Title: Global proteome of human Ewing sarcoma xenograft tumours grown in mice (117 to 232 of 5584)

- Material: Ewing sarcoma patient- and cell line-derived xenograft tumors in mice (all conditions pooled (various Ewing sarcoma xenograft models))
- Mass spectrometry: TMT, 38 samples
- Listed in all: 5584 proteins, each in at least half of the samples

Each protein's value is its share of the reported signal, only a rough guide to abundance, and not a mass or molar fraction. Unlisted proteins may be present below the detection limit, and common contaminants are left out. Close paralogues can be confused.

117. HSPE1 – 10 kDa heat shock protein, mitochondrial: 0.12%
118. H2AC20 – Histone H2A type 2-C: 0.12%
119. TPR – Nucleoprotein TPR: 0.12%
120. AARS1 – Alanine--tRNA ligase, cytoplasmic: 0.12%
121. TRIM28 – Transcription intermediary factor 1-beta: 0.12%
122. AHCY – Adenosylhomocysteinase: 0.12%
123. DDX5 – Probable ATP-dependent RNA helicase DDX5: 0.11%
124. GANAB – Neutral alpha-glucosidase AB: 0.11%
125. PA2G4 – Proliferation-associated protein 2G4: 0.11%
126. HSPA1B – Heat shock 70 kDa protein 1B: 0.11%
127. GPI – Glucose-6-phosphate isomerase: 0.11%
128. NASP – Nuclear autoantigenic sperm protein: 0.11%
129. NONO – Non-POU domain-containing octamer-binding protein: 0.11%
130. GART – Trifunctional purine biosynthetic protein adenosine-3: 0.11%
131. DDX17 – Probable ATP-dependent RNA helicase DDX17: 0.11%
132. RPS2 – Small ribosomal subunit protein uS5: 0.11%
133. XPO1 – Exportin-1: 0.11%
134. TCP1 – T-complex protein 1 subunit alpha: 0.11%
135. GSTP1 – Glutathione S-transferase P: 0.11%
136. ANXA5 – Annexin A5: 0.11%
137. HNRNPA1 – Heterogeneous nuclear ribonucleoprotein A1: 0.11%
138. SND1 – Staphylococcal nuclease domain-containing protein 1: 0.11%
139. MTHFD1 – C-1-tetrahydrofolate synthase, cytoplasmic: 0.11%
140. EFTUD2 – 116 kDa U5 small nuclear ribonucleoprotein component: 0.11%
141. PFN1 – Profilin-1: 0.11%
142. PCBP1 – Poly(rC)-binding protein 1: 0.11%
143. FSCN1 – Fascin: 0.11%
144. PGAM1 – Phosphoglycerate mutase 1: 0.11%
145. VARS1 – Valine--tRNA ligase: 0.11%
146. PRDX1 – Peroxiredoxin-1: 0.11%
147. MCM2 – DNA replication licensing factor MCM2: 0.11%
148. MCM3 – DNA replication licensing factor MCM3: 0.11%
149. PPP2R1A – Serine/threonine-protein phosphatase 2A 65 kDa regulatory subunit A alpha isoform: 0.11%
150. ATIC – Bifunctional purine biosynthesis protein ATIC: 0.11%
151. HBA1 – Hemoglobin subunit alpha: 0.11%
152. CAND1 – Cullin-associated NEDD8-dissociated protein 1: 0.11%
153. RPS4X – Small ribosomal subunit protein eS4, X isoform: 0.11%
154. TKT – Transketolase: 0.11%
155. TUFM – Elongation factor Tu, mitochondrial: 0.11%
156. RPLP0 – Large ribosomal subunit protein uL10: 0.11%
157. HNRNPD – Heterogeneous nuclear ribonucleoprotein D0: 0.1%
158. HNRNPH1 – Heterogeneous nuclear ribonucleoprotein H: 0.1%
159. EIF4G1 – Eukaryotic translation initiation factor 4 gamma 1: 0.1%
160. ATP2A2 – Sarcoplasmic/endoplasmic reticulum calcium ATPase 2: 0.1%
161. DHX15 – ATP-dependent RNA helicase DHX15: 0.1%
162. RPS3A – Small ribosomal subunit protein eS1: 0.1%
163. FKBP4 – Peptidyl-prolyl cis-trans isomerase FKBP4: 0.1%
164. DDX3X – ATP-dependent RNA helicase DDX3X: 0.1%
165. RPS27A – Ubiquitin-ribosomal protein eS31 fusion protein: 0.1%
166. PGD – 6-phosphogluconate dehydrogenase, decarboxylating: 0.1%
167. KHSRP – Far upstream element-binding protein 2: 0.1%
168. KIF5B – Kinesin-1 heavy chain: 0.1%
169. IARS1 – Isoleucine--tRNA ligase, cytoplasmic: 0.1%
170. H1-5 – Histone H1.5: 0.1%
171. SRSF1 – Serine/arginine-rich splicing factor 1: 0.099%
172. PDIA6 – Protein disulfide-isomerase A6: 0.099%
173. RANBP2 – E3 SUMO-protein ligase RanBP2: 0.098%
174. DARS1 – Aspartate--tRNA ligase, cytoplasmic: 0.098%
175. PRDX6 – Peroxiredoxin-6: 0.097%
176. PRDX2 – Peroxiredoxin-2: 0.096%
177. IMMT – MICOS complex subunit MIC60: 0.096%
178. RACK1 – Small ribosomal subunit protein RACK1: 0.096%
179. EEF1B2 – Elongation factor 1-beta: 0.095%
180. FH – Fumarate hydratase, mitochondrial: 0.094%
181. ALDH7A1 – Alpha-aminoadipic semialdehyde dehydrogenase: 0.094%
182. MCM7 – DNA replication licensing factor MCM7: 0.093%
183. PPA1 – Inorganic pyrophosphatase: 0.092%
184. RUVBL2 – RuvB-like 2: 0.092%
185. PABPC1 – Polyadenylate-binding protein 1: 0.092%
186. GTF2I – General transcription factor II-I: 0.092%
187. ATP1A1 – Sodium/potassium-transporting ATPase subunit alpha-1: 0.092%
188. RPL7 – Large ribosomal subunit protein uL30: 0.091%
189. CHD4 – Chromodomain-helicase-DNA-binding protein 4: 0.091%
190. HNRNPL – Heterogeneous nuclear ribonucleoprotein L: 0.09%
191. HNRNPF – Heterogeneous nuclear ribonucleoprotein F: 0.089%
192. RPS9 – Small ribosomal subunit protein uS4: 0.089%
193. CS – Citrate synthase, mitochondrial: 0.089%
194. TOP1 – DNA topoisomerase 1: 0.088%
195. MACROH2A2 – Core histone macro-H2A.2: 0.088%
196. SERBP1 – SERPINE1 mRNA-binding protein 1: 0.088%
197. MCM5 – DNA replication licensing factor MCM5: 0.088%
198. MATR3 – Matrin-3: 0.087%
199. HNRNPDL – Heterogeneous nuclear ribonucleoprotein D-like: 0.087%
200. NME2 – Nucleoside diphosphate kinase B: 0.087%
201. CKAP4 – Cytoskeleton-associated protein 4: 0.086%
202. HNRNPA3 – Heterogeneous nuclear ribonucleoprotein A3: 0.086%
203. PARK7 – Parkinson disease protein 7: 0.086%
204. HSPB1 – Heat shock protein beta-1: 0.086%
205. PSMD2 – 26S proteasome non-ATPase regulatory subunit 2: 0.085%
206. SUPT16H – FACT complex subunit SPT16: 0.085%
207. ECH1 – Delta(3,5)-Delta(2,4)-dienoyl-CoA isomerase, mitochondrial: 0.084%
208. CALM3 – Calmodulin-3: 0.084%
209. RPL3 – Large ribosomal subunit protein uL3: 0.084%
210. PSMC2 – 26S proteasome regulatory subunit 7: 0.084%
211. SMC3 – Structural maintenance of chromosomes protein 3: 0.084%
212. UCHL1 – Ubiquitin carboxyl-terminal hydrolase isozyme L1: 0.083%
213. PHB2 – Prohibitin-2: 0.083%
214. TPM1 – Tropomyosin alpha-1 chain: 0.083%
215. FGB – Fibrinogen beta chain: 0.082%
216. MCM6 – DNA replication licensing factor MCM6: 0.082%
217. RPA1 – Replication protein A 70 kDa DNA-binding subunit: 0.082%
218. DDX39B – Spliceosome RNA helicase DDX39B: 0.081%
219. HMGB1 – High mobility group protein B1: 0.081%
220. RAB1A – Ras-related protein Rab-1A: 0.081%
221. EEF1D – Elongation factor 1-delta: 0.081%
222. PDCD6IP – Programmed cell death 6-interacting protein: 0.08%
223. USP7 – Ubiquitin carboxyl-terminal hydrolase 7: 0.08%
224. SHMT2 – Serine hydroxymethyltransferase, mitochondrial: 0.08%
225. GSTM3 – Glutathione S-transferase Mu 3: 0.08%
226. VDAC2 – Non-selective voltage-gated ion channel VDAC2: 0.079%
227. RPS8 – Small ribosomal subunit protein eS8: 0.079%
228. YWHAQ – 14-3-3 protein theta: 0.079%
229. PCNA – Proliferating cell nuclear antigen: 0.078%
230. IDH2 – Isocitrate dehydrogenase [NADP], mitochondrial: 0.078%
231. ACO2 – Aconitate hydratase, mitochondrial: 0.078%
232. PTBP1 – Polypyrimidine tract-binding protein 1: 0.078%